**GOT1 (Aspartate aminotransferase), Macaca mulatta [H9EVG6]**

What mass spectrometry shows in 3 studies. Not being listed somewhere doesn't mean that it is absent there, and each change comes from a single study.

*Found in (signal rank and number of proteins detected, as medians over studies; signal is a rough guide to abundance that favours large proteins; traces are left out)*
- superior temporal gyrus: rank 89 of 6000 (1 study)
- heart: rank 67 of 3300 (1 study)
- hypothalamus: rank 92 of 6100 (1 study)
- supramarginal gyrus: rank 97 of 6200 (1 study)
- hippocampus: rank 110 of 5800 (1 study)
- primary visual cortex: rank 52 of 1200 (1 study)
- dorsolateral prefrontal cortex: rank 52 of 1100 (1 study)
- entorhinal cortex: rank 58 of 1300 (1 study)
- frontal pole: rank 130 of 6000 (1 study)
- skeletal muscle: rank 100 of 2000 (1 study)
- liver: rank 230 of 4900 (1 study)
- facial skin: rank 200 of 3400 (1 study)
- seminal plasma: rank 160 of 1600 (1 study)
- spleen: rank 340 of 6400 (1 study)
- kidney: rank 350 of 5900 (1 study)
- duodenum: rank 370 of 5900 (1 study)
- pituitary gland: rank 430 of 7200 (1 study)
- adrenal gland: rank 490 of 7100 (1 study)
- thymus: rank 660 of 6800 (1 study)
- ileocecum: rank 610 of 5300 (1 study)
- thyroid gland: rank 610 of 5000 (1 study)
- cecum: rank 720 of 6500 (1 study)
- stomach: rank 750 of 6600 (1 study)
- fallopian tube: rank 790 of 6400 (1 study)
- pancreas: rank 780 of 5300 (1 study)
- skin of back: rank 840 of 5300 (1 study)
- carotid artery: rank 850 of 4500 (1 study)
- lung: rank 1000 of 6200 (1 study)
- uterus: rank 990 of 4800 (1 study)
- aortic arch: rank 1000 of 4800 (1 study)
- femoral vein: rank 850 of 3300 (1 study)
- femoral artery: rank 1200 of 3500 (1 study)
- ovary: rank 1300 of 4400 (1 study)